## GAK (GTP:AMP phosphotransferase) in Plasmodium falciparum

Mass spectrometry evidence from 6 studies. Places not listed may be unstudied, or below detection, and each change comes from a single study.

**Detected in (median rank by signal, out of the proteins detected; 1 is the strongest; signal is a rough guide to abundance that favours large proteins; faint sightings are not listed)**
• asexual blood stage (Plasmodium falciparum with Homo sapiens) — no. 830 of 5900 (1 study)
• cultured cells — no. 1000 of 3800 (2 studies, 890 to 1100)
• ookinetes — no. 630 of 1400 (1 study)
• stage V gametocytes — no. 1100 of 2300 (1 study)
• gametocytes — no. 1700 of 3300 (2 studies, 1300 to 2100)